== TG 20:0_18:1_22:4 ==

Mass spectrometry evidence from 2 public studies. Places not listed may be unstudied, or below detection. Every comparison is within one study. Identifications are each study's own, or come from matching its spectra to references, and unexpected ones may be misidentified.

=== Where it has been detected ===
- white adipose tissue (Homo sapiens): 1 study
- bone marrow-derived macrophages (Mus musculus): 1 study

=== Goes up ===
- bone marrow-derived macrophages from mice | LPS plus IFNγ vs untreated | 3.3× (n=4)